# Ubiquitin-activating enzyme E1 3 (NCU03526), Neurospora crassa [V5IMY0]

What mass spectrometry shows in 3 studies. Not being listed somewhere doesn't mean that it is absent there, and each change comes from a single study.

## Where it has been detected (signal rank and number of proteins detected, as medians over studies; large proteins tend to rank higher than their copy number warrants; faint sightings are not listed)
- conidia | #1600 of 3600 (1 study)
- mycelium | #1700 of 3600 (1 study)
- cultured cells | #2000 of 3200 (2 studies, 1800 to 2100)